# Mus musculus Tmem108 (Transmembrane protein 108)

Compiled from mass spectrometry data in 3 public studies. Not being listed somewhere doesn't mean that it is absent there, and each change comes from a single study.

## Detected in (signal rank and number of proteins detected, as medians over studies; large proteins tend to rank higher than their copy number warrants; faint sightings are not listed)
hippocampal neurons; #5300 of 8000 (1 study)
brain; #6100 of 9900 (1 study)

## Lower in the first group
Ddx41 KI/KI knock-in vs wild type [retina of mice]: 1.8× (n=3)